ZMO0654 – Chitooligosaccharide deacetylase in Zymomonas mobilis

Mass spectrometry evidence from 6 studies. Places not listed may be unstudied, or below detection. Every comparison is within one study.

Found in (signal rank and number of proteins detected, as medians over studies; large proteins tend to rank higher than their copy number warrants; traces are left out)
* cultured cells	rank 650 of 1500 (6 studies, 540 to 840)

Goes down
* 25% hydrolysate vs minimal medium, in Zymomonas mobilis ZM4 cultures grown anaerobically: 1.6-fold (n=3)
* 50% hydrolysate vs minimal medium, in Zymomonas mobilis ZM4 cultures grown anaerobically: 2.2-fold (n=3)
* 100% hydrolysate vs minimal medium, in Zymomonas mobilis ZM4 cultures grown anaerobically: 3-fold (n=3)
* 0.15 M isobutanol vs untreated minimal medium, in Zymomonas mobilis ZM4 cultures grown anaerobically: 1.9-fold (n=4)